Title: Danio rerio ppfia3 PTPRF-interacting protein alpha 3

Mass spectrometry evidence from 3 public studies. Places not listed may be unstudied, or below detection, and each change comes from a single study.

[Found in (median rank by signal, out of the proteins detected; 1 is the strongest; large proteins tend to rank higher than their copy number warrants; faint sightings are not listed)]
- larval trunk — #670 of 5700 (1 study)
- larva — #2100 of 6000 (1 study)
- embryo — #2400 of 7700 (1 study)